**Rattus norvegicus N-acetylgalactosaminyltransferase 7 (Galnt7) [Q9R0C5]**

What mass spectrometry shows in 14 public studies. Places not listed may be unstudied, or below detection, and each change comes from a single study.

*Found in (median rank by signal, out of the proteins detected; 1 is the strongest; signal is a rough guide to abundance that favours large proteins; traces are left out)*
- submandibular gland: no. 510 of 4700 (1 study)
- R28 cells: no. 800 of 4200 (1 study)
- C6 cells: no. 860 of 1300 (1 study)
- primitive heart tube: no. 2200 of 7100 (1 study)
- heart primordium: no. 2600 of 7200 (1 study)
- INS-1 832/13 cells: no. 2100 of 3200 (1 study)
- bone marrow mesenchymal stromal cells: no. 3200 of 7300 (1 study)
- NR8383 cells: no. 3000 of 6000 (1 study)
- RCS cells: no. 2300 of 3400 (1 study)
- INS-1 cells: no. 3000 of 5000 (1 study)
- glomerulus: no. 4000 of 6200 (1 study)
- kidney tubules: no. 4000 of 5900 (1 study)
- neurointermediate lobe of pituitary: no. 4800 of 7800 (1 study)
- INS-1E cells: no. 6900 of 10000 (1 study)

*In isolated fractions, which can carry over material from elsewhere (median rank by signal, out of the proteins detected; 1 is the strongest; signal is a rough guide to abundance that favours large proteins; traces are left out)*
- L6 myoblasts, membranes: no. 1300 of 6200 (1 study)

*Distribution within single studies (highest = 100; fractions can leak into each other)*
- tumor cell spheroids 100, microvascular fragment spheroids 52, angiotumoroids 42

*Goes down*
- angiotumoroid (tumor cells plus microvascular fragments) vs tumor cell spheroid, in angiotumoroids of primary rat breast tumor cells co-cultured with adipose-derived microvascular fragments in low-attachment culture vs spheroids of primary rat breast tumor cells grown in low-attachment culture: 2.4× (n=4)
- 3 days of differentiation vs undifferentiated myoblasts, in membrane-enriched fraction of rat L6 myoblast cell line differentiated into myotubes: 1.9× (n=3)
- 7-day myotubes vs undifferentiated myoblasts, in membrane-enriched fraction of rat L6 myoblast cell line differentiated into myotubes: 2.7× (n=3)